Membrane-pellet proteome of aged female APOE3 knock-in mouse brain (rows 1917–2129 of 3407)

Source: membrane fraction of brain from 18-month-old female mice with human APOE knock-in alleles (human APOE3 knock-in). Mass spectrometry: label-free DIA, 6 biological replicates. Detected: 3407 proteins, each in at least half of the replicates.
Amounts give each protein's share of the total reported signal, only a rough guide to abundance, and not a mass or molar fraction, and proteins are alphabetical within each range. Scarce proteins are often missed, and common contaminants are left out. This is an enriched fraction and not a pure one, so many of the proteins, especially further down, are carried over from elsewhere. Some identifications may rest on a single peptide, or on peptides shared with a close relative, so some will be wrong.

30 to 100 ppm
Gene,Protein id,Protein,Annotated in
Abcf2,Q99LE6,ATP-binding cassette sub-family F member 2,
Abhd6,Q8R2Y0,Monoacylglycerol lipase ABHD6,late endosome membrane and lysosome
Acad8,Q9D7B6,"Isobutyryl-CoA dehydrogenase, mitochondrial",mitochondrion
Acads,Q07417,"Short-chain specific acyl-CoA dehydrogenase, mitochondrial",mitochondrion
Acsf3,Q3URE1,"Malonate--CoA ligase ACSF3, mitochondrial",mitochondrion
Acss1,Q99NB1,"Acetyl-coenzyme A synthetase 2-like, mitochondrial",mitochondrion
Akap12,Q9WTQ5,A-kinase anchor protein 12,cytoplasm and cytoskeleton
Akap7,Q7TN79,A-kinase anchor protein 7 isoform gamma,nucleus and cytoplasm
Ankrd63,A2ARS0,Ankyrin repeat domain-containing protein 63,
Anxa4,P97429,Annexin A4,zymogen granule membrane
Api5,O35841,Apoptosis inhibitor 5,nucleus and cytoplasm
Arhgap32,Q811P8,Rho GTPase-activating protein 32,postsynaptic density and cell projection
Arhgap39,P59281,Rho GTPase-activating protein 39,nucleus
Arhgap44,Q5SSM3,Rho GTPase-activating protein 44,cell projection and dendritic spine
Arhgef9,Q3UTH8,Rho guanine nucleotide exchange factor 9,cytoplasm and postsynaptic density
Arl15,Q8BGR6,ADP-ribosylation factor-like protein 15,
Arl3,Q9WUL7,ADP-ribosylation factor-like protein 3,Golgi and cytoplasm
Asph,Q8BSY0,Aspartyl/asparaginyl beta-hydroxylase,endoplasmic reticulum and sarcoplasmic reticulum membrane
Ass1,P16460,Argininosuccinate synthase,cytoplasm and cytosol
Atat1,Q8K341,Alpha-tubulin N-acetyltransferase 1,cytoplasm and membrane
Atcay,Q8BHE3,Caytaxin,cell projection and axon
Bag5,Q8CI32,BAG family molecular chaperone regulator 5,
Bcap31,Q61335,B-cell receptor-associated protein 31,endoplasmic reticulum
Bcas3,Q8CCN5,BCAS3 microtubule associated cell migration factor,nucleus and cytoplasm
Bcl2l13,P59017,Bcl-2-like protein 13,mitochondrion
Blmh,Q8R016,Bleomycin hydrolase,cytoplasm and cytoplasmic granule
Bub3,Q9WVA3,Mitotic checkpoint protein BUB3,nucleus and chromosome
C2cd4c,Q5HZI2,C2 calcium-dependent domain-containing protein 4C,
Cat,P24270,Catalase,peroxisome
Ccar1,Q8CH18,Cell division cycle and apoptosis regulator protein 1,cytoplasm and perinuclear region
Ccdc22,Q9JIG7,Coiled-coil domain-containing protein 22,endosome and cytoplasm
Cd9,P40240,CD9 antigen,cell membrane and membrane
Cdc42bpb,Q7TT50,Serine/threonine-protein kinase MRCK beta,cytoplasm and cell membrane
Cdh10,P70408,Cadherin-10,cell membrane
Clptm1,Q8VBZ3,Putative lipid scramblase CLPTM1,membrane
Clybl,Q8R4N0,"Citramalyl-CoA lyase, mitochondrial",mitochondrion
Comt,O88587,Catechol O-methyltransferase,cytoplasm and cell membrane
Copb2,O55029,Coatomer subunit beta',cytoplasm and cytosol
Cops3,O88543,COP9 signalosome complex subunit 3,cytoplasm and nucleus
Cops8,Q8VBV7,COP9 signalosome complex subunit 8,cytoplasm and nucleus
Coq9,Q8K1Z0,"Ubiquinone biosynthesis protein COQ9, mitochondrial",mitochondrion
Cpt1c,Q8BGD5,Palmitoyl thioesterase CPT1C,synapse and cell projection
Crk,Q64010,Adapter molecule crk,cytoplasm and cell membrane
Csde1,Q91W50,Cold shock domain-containing protein E1,cytoplasm and stress granule
Daam1,Q8BPM0,Disheveled-associated activator of morphogenesis 1,cytoplasm and cytoskeleton
Daam2,Q80U19,Disheveled-associated activator of morphogenesis 2,
Dag1,Q62165,Dystroglycan 1,secreted and extracellular space
Dap3,Q9ER88,Small ribosomal subunit protein mS29,mitochondrion
Dazap1,Q9JII5,DAZ-associated protein 1,cytoplasm and nucleus
Ddah2,Q99LD8,Putative hydrolase DDAH2,cytoplasm and mitochondrion
Dgke,Q9R1C6,Diacylglycerol kinase epsilon,membrane and cytoplasm
Dguok,Q9QX60,"Deoxyguanosine kinase, mitochondrial",mitochondrion and cytoplasm
Dip2a,Q8BWT5,Disco-interacting protein 2 homolog A,cell membrane and mitochondrion
Dmac2l,Q9CRA7,"ATP synthase subunit s, mitochondrial",mitochondrion
Dock1,Q8BUR4,Dedicator of cytokinesis protein 1,cytoplasm and membrane
Dtna,Q9D2N4,Dystrobrevin alpha,cytoplasm and synapse
Eif1b,Q9CXU9,Eukaryotic translation initiation factor 1b,
Eif3l,Q8QZY1,Eukaryotic translation initiation factor 3 subunit L,cytoplasm
Eif4g1,Q6NZJ6,Eukaryotic translation initiation factor 4 gamma 1,cytoplasm and nucleus
Eml2,Q7TNG5,Echinoderm microtubule-associated protein-like 2,cytoplasm and cytoskeleton
Eppk1,Q8R0W0,Epiplakin,cytoplasm and cytoskeleton
Erc1,Q99MI1,ELKS/Rab6-interacting/CAST family member 1,cytoplasm and cytoskeleton
Esd,Q9R0P3,S-formylglutathione hydrolase,cytoplasm and cytoplasmic vesicle
Esyt2,Q3TZZ7,Extended synaptotagmin-2,cell membrane and endoplasmic reticulum
Exoc1,Q8R3S6,Exocyst complex component 1,midbody and midbody ring
Exoc6b,A6H5Z3,Exocyst complex component 6B,
Exoc8,Q6PGF7,Exocyst complex component 8,cytoplasm and perinuclear region
Ezr,P26040,Ezrin,apical cell membrane and cell projection
Farsa,Q8C0C7,Phenylalanine--tRNA ligase alpha subunit,cytoplasm
Fbxl16,A2RT62,F-box/LRR-repeat protein 16,
Fkbp1b,Q9Z2I2,Peptidyl-prolyl cis-trans isomerase FKBP1B,cytoplasm and sarcoplasmic reticulum
Fkbp4,P30416,Peptidyl-prolyl cis-trans isomerase FKBP4,cytoplasm and cytosol
Flii,Q9JJ28,Protein flightless-1 homolog,nucleus and cytoplasm
Flnb,Q80X90,Filamin-B,cytoplasm and cell cortex
Fmnl1,Q9JL26,Formin-like protein 1,cytoplasm and cell membrane
Fundc1,Q9DB70,FUN14 domain-containing protein 1,mitochondrion
Fyttd1,Q91Z49,UAP56-interacting factor,nucleus and nucleoplasm
G3bp2,P97379,Ras GTPase-activating protein-binding protein 2,cytoplasm and stress granule
G6pdx,Q00612,Glucose-6-phosphate 1-dehydrogenase X,cytoplasm and cytosol
Gak,Q99KY4,Cyclin-G-associated kinase,cytoplasm and perinuclear region
Gde1,Q9JL56,Glycerophosphodiester phosphodiesterase 1,cell membrane and cytoplasmic vesicle membrane
Golt1b,Q9CR60,Vesicle transport protein GOT1B,Golgi
Grm1,P97772,Metabotropic glutamate receptor 1,cell membrane and postsynaptic cell membrane
Grpel1,Q99LP6,"GrpE protein homolog 1, mitochondrial",mitochondrion
Hapln1,Q9QUP5,Hyaluronan and proteoglycan link protein 1,secreted and extracellular space
Hcn4,O70507,Potassium/sodium hyperpolarization-activated cyclic nucleotide-gated channel 4,cell membrane
Hdlbp,Q8VDJ3,Vigilin,cytoplasm and nucleus
Hint3,Q9CPS6,Adenosine 5'-monophosphoramidase HINT3,cytoplasm and nucleus
Homer2,Q9QWW1,Homer protein homolog 2,cytoplasm and cell membrane
Inf2,Q0GNC1,Inverted formin-2,cytoplasm and perinuclear region
Irgm1,Q60766,Immunity-related GTPase family M protein 1,Golgi and cell membrane
Isca1,Q9D924,"Iron-sulfur cluster assembly 1 homolog, mitochondrial",mitochondrion
Itm2c,Q91VK4,Integral membrane protein 2C,lysosome and cell membrane
Itsn2,Q9Z0R6,Intersectin-2,cytoplasm
Kif21a,Q9QXL2,Kinesin-like protein KIF21A,cytoplasm and cytoskeleton
Kif5b,Q61768,Kinesin-1 heavy chain,cytoplasm and cytoskeleton
Klc1,O88447,Kinesin light chain 1,cell projection and growth cone
Lamp2,P17047,Lysosome-associated membrane glycoprotein 2,lysosome and endosome membrane
Lsm4,Q9QXA5,U6 snRNA-associated Sm-like protein LSm4,nucleus
Lxn,P70202,Latexin,cytoplasm
Lyrm4,Q8K215,LYR motif-containing protein 4,mitochondrion and nucleus
Mccc2,Q3ULD5,"Methylcrotonoyl-CoA carboxylase beta chain, mitochondrial",mitochondrion
Me1,P06801,NADP-dependent malic enzyme,cytoplasm
Mlip,Q5FW52,Muscular LMNA-interacting protein,nucleus and pml body
Mon2,Q80TL7,Protein MON2 homolog,early endosome membrane
Mrpl41,Q9CQN7,Large ribosomal subunit protein mL41,mitochondrion
Mtor,Q9JLN9,Serine/threonine-protein kinase mTOR,lysosome and endoplasmic reticulum
Myo1c,Q9WTI7,Unconventional myosin-Ic,cytoplasm and nucleus
Mzt2,Q9CQ25,Mitotic-spindle organizing protein 2,cytoplasm and cytoskeleton
Naca,P70670,"Nascent polypeptide-associated complex subunit alpha, muscle-specific form",cytoplasm and nucleus
Nadk2,Q8C5H8,"NAD kinase 2, mitochondrial",mitochondrion
Naxd,Q9CZ42,ATP-dependent (S)-NAD(P)H-hydrate dehydratase,mitochondrion
Neo1,P97798,Neogenin,cell membrane
Nf1,Q04690,Neurofibromin,nucleus and nucleolus
Nherf2,Q9JHL1,Na(+)/H(+) exchange regulatory cofactor NHE-RF2,endomembrane system and nucleus
Nolc1,E9Q5C9,Nucleolar and coiled-body phosphoprotein 1,nucleus and nucleolus
Nrn1,Q8CFV4,Neuritin,cell membrane and synapse
Ntrk3,Q6VNS1,NT-3 growth factor receptor,membrane
Nubpl,Q9CWD8,Iron-sulfur cluster transfer protein NUBPL,mitochondrion
Nucb1,Q02819,Nucleobindin-1,Golgi and cytoplasm
Nudt2,P56380,Bis(5'-nucleosyl)-tetraphosphatase [asymmetrical],
Numb,Q9QZS3,Protein numb homolog,cell membrane and endosome membrane
Pcdhga4,Q91XY4,Protocadherin gamma-A4,cell membrane
Pcyt2,Q922E4,Ethanolamine-phosphate cytidylyltransferase,
Pdcd10,Q8VE70,Programmed cell death protein 10,cytoplasm and Golgi
Pdcd5,P56812,Programmed cell death protein 5,
Pds5b,Q4VA53,Sister chromatid cohesion protein PDS5 homolog B,nucleus
Picalm,Q7M6Y3,Phosphatidylinositol-binding clathrin assembly protein,cell membrane and membrane
Pip4k2a,O70172,Phosphatidylinositol 5-phosphate 4-kinase type-2 alpha,cell membrane and nucleus
Plcl1,Q3USB7,Inactive phospholipase C-like protein 1,cytoplasm
Pmpca,Q9DC61,Mitochondrial-processing peptidase subunit alpha,mitochondrion
Pomgnt2,Q8BW41,"Protein O-linked-mannose beta-1,4-N-acetylglucosaminyltransferase 2",endoplasmic reticulum
Pon2,Q62086,Serum paraoxonase/arylesterase 2,membrane
Ppif,Q99KR7,"Peptidyl-prolyl cis-trans isomerase F, mitochondrial",mitochondrion
Ppp1cc,P63087,Serine/threonine-protein phosphatase PP1-gamma catalytic subunit,cytoplasm and nucleus
Prelp,Q9JK53,Prolargin,secreted and extracellular space
Prkce,P16054,Protein kinase C epsilon type,cytoplasm and cytoskeleton
Prrc2c,Q3TLH4,Protein PRRC2C,cytoplasm and stress granule
Psma2,P49722,Proteasome subunit alpha type-2,cytoplasm and nucleus
Psmb3,Q9R1P1,Proteasome subunit beta type-3,cytoplasm and nucleus
Psmb5,O55234,Proteasome subunit beta type-5,cytoplasm and nucleus
Psmc5,P62196,26S proteasome regulatory subunit 8,cytoplasm and nucleus
Psmc6,P62334,26S proteasome regulatory subunit 10B,cytoplasm and nucleus
Psmd11,Q8BG32,26S proteasome non-ATPase regulatory subunit 11,
Psmd2,Q8VDM4,26S proteasome non-ATPase regulatory subunit 2,
Ptbp1,P17225,Polypyrimidine tract-binding protein 1,nucleus
Ptpn23,Q6PB44,Tyrosine-protein phosphatase non-receptor type 23,nucleus and cytoplasm
Ptprn2,P80560,Receptor-type tyrosine-protein phosphatase N2,cytoplasmic vesicle and secretory vesicle membrane
Puf60,Q3UEB3,Poly(U)-binding-splicing factor PUF60,nucleus
Rab11fip2,G3XA57,Rab11 family-interacting protein 2,cell membrane and recycling endosome membrane
Rab4a,P56371,Ras-related protein Rab-4A,membrane and cytoplasm
Rangap1,P46061,Ran GTPase-activating protein 1,cytoplasm and nucleus
Rap1gap2,Q5SVL6,Rap1 GTPase-activating protein 2,cytoplasm
Rasgrf1,P27671,Ras-specific guanine nucleotide-releasing factor 1,
Rcc1,Q8VE37,Regulator of chromosome condensation,nucleus and chromosome
Rdh11,Q9QYF1,Retinol dehydrogenase 11,endoplasmic reticulum
Rgs6,Q9Z2H2,Regulator of G-protein signaling 6,cytoplasm and cytosol
Rmnd1,Q8CI78,Required for meiotic nuclear division protein 1 homolog,mitochondrion
Rnf14,Q9JI90,E3 ubiquitin-protein ligase RNF14,cytoplasm and nucleus
Rpl30,P62889,Large ribosomal subunit protein eL30,cytoplasm
Rras2,P62071,Ras-related protein R-Ras2,cell membrane and Golgi
Sacs,Q9JLC8,Sacsin,cytoplasm
Safb,D3YXK2,Scaffold attachment factor B1,nucleus
Scarb2,O35114,Lysosome membrane protein 2,lysosome
Scyl2,Q8CFE4,SCY1-like protein 2,cytoplasmic vesicle and clathrin-coated vesicle
Sdcbp,O08992,Syntenin-1,cell junction and focal adhesion
Sema7a,Q9QUR8,Semaphorin-7A,cell membrane
Serinc5,Q8BHJ6,Serine incorporator 5,cell membrane
Set,Q9EQU5,Protein SET,cytoplasm and cytosol
Sf3a1,Q8K4Z5,Splicing factor 3A subunit 1,nucleus
Sgpl1,Q8R0X7,Sphingosine-1-phosphate lyase 1,endoplasmic reticulum
Sh3gl3,Q62421,Endophilin-A3,cytoplasm and early endosome membrane
Slc25a33,Q3TZX3,Solute carrier family 25 member 33,mitochondrion
Slc25a40,Q8BGP6,Mitochondrial glutathione transporter SLC25A40,mitochondrion
Snw1,Q9CSN1,SNW domain-containing protein 1,nucleus
Snx2,Q9CWK8,Sorting nexin-2,early endosome membrane and cell projection
Sort1,Q6PHU5,Sortilin,Golgi and endosome membrane
Spart,Q8R1X6,Spartin,cytoplasm and midbody
Srrm2,Q8BTI8,Serine/arginine repetitive matrix protein 2,nucleus
Ssb,P32067,Lupus La protein homolog,nucleus
Ssbp1,Q9CYR0,"Single-stranded DNA-binding protein, mitochondrial",mitochondrion
Strap,Q9Z1Z2,Serine-threonine kinase receptor-associated protein,cytoplasm and nucleus
Stub1,Q9WUD1,E3 ubiquitin-protein ligase CHIP,cytoplasm and nucleus
Stx16,Q8BVI5,Syntaxin-16,Golgi
Sub1,P11031,Activated RNA polymerase II transcriptional coactivator p15,nucleus
Sugp2,Q8CH09,SURP and G-patch domain-containing protein 2,nucleus
Svop,Q8BFT9,Synaptic vesicle 2-related protein,cytoplasmic vesicle and secretory vesicle
Syt3,O35681,Synaptotagmin-3,cell membrane and cytoplasmic vesicle
Taok1,Q5F2E8,Serine/threonine-protein kinase TAO1,cytoplasm
Tcea1,P10711,Transcription elongation factor A protein 1,nucleus
Tmco1,Q921L3,Calcium load-activated calcium channel,endoplasmic reticulum and Golgi
Tmod3,Q9JHJ0,Tropomodulin-3,cytoplasm and cytoskeleton
Tnik,P83510,Traf2 and NCK-interacting protein kinase,nucleus and cytoplasm
Tom1,O88746,Target of Myb1 membrane trafficking protein,cytoplasm and endosome membrane
Tpt1,P63028,Translationally-controlled tumor protein,cytoplasm
Tra2b,P62996,Transformer-2 protein homolog beta,nucleus
Trmt112,Q9DCG9,Multifunctional methyltransferase subunit TRM112-like protein,nucleus and nucleoplasm
Trpv2,Q9WTR1,Transient receptor potential cation channel subfamily V member 2,cell membrane and cytoplasm
Tsn,Q62348,Translin,cytoplasm and nucleus
Uba1y,P31254,Ubiquitin-like modifier-activating enzyme 1 Y,
Ube2o,Q6ZPJ3,(E3-independent) E2 ubiquitin-conjugating enzyme UBE2O,cytoplasm and nucleus
Uqcr11,Q9CPX8,Cytochrome b-c1 complex subunit 10,mitochondrion
Vars2,Q3U2A8,"Valine--tRNA ligase, mitochondrial",mitochondrion
Vcpip1,Q8CDG3,Deubiquitinating protein VCPIP1,nucleus and cytoplasm
Vkorc1l1,Q6TEK5,Vitamin K epoxide reductase complex subunit 1-like protein 1,endoplasmic reticulum
Vps13a,Q5H8C4,Intermembrane lipid transfer protein VPS13A,mitochondrion and endoplasmic reticulum
Vps50,Q8CI71,Syndetin,recycling endosome and membrane
Vps51,Q3UVL4,Vacuolar protein sorting-associated protein 51 homolog,Golgi and recycling endosome
Wbp2,P97765,WW domain-binding protein 2,cytoplasm and nucleus
Wdfy3,Q6VNB8,WD repeat and FYVE domain-containing protein 3,nucleus and cytoplasm
Xkr4,Q5GH67,XK-related protein 4,cell membrane
Zdhhc5,Q8VDZ4,Palmitoyltransferase ZDHHC5,cell membrane
Zzef1,Q5SSH7,Zinc finger ZZ-type and EF-hand domain-containing protein 1,